**Drosophila melanogaster Cleavage and polyadenylation specificity factor subunit 1 (Cpsf160)**

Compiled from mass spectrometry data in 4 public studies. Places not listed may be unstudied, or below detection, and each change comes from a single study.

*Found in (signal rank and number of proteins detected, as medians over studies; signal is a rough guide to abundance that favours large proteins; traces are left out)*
• S2R+ cells  #980 of 4200 (1 study)
• prepupa  #4200 of 6900 (1 study)

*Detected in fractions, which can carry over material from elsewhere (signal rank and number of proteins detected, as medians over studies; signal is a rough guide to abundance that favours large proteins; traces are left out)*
• embryo, nucleus  #760 of 3600 (1 study)

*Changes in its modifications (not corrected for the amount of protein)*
• K739 SUMOylation (diGly remnant on lysine) (Q9V726): 6xHis-SUMO-TR pull-down vs wild-type control pull-down [ovaries of adult Drosophila melanogaster, Ni-affinity purified and K-GG enriched]: quantified only in His-SUMO (n=3)
• K745 SUMOylation (diGly remnant on lysine) (Q9V726): 6xHis-SUMO-TR pull-down vs wild-type control pull-down [ovaries of adult Drosophila melanogaster, Ni-affinity purified and K-GG enriched]: quantified only in His-SUMO (n=3)